# LOC106566383 (phosphopyruvate hydratase), Salmo salar [A0A1S3LFV3]

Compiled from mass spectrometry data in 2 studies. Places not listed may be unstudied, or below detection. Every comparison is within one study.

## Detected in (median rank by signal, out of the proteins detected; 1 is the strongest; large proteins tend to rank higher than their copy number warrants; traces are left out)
medulla oblongata | #43 of 9100 (1 study)
cerebellum | #57 of 9300 (1 study)
optic tectum | #61 of 9400 (1 study)
telencephalon | #64 of 9700 (1 study)
pituitary gland | #72 of 9400 (1 study)
foodcrust | #96 of 190 (1 study)